# hephl1a ferroxidase in Danio rerio [A0A8M3APH1]

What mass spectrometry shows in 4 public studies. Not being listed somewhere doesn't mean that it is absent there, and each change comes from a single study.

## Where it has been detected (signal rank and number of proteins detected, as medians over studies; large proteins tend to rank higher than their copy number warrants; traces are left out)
gastrointestinal tract; #42 of 1700 (1 study)
atrium; #1000 of 5300 (1 study)
ventricle; #1100 of 5000 (1 study)
sperm; #2800 of 4700 (1 study)

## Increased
zebrafish PAC2 embryonic cell line cultured cells | day 14 (stationary phase) vs day 8 (exponential phase) | 1.6× (n=4)
zebrafish PAC2 embryonic cell line cultured cells | day 28 (late stationary phase) vs day 4 (early exponential phase) | 1.8× (n=3)